# Deoxyuridine 5'-triphosphate nucleotidohydrolase (DUT1) in Candida albicans

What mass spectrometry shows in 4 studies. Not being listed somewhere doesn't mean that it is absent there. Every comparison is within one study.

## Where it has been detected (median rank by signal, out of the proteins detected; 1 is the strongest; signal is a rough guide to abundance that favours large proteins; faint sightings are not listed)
* cultured cells | rank 790 of 3600 (3 studies, 530 to 1200)
* bone marrow-derived macrophages (Mus musculus with Candida albicans) | rank 3300 of 9300 (1 study)

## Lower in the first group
* Spider medium vs YNB minimal medium [Candida albicans SC5314 cells]: 2.2x (n=4)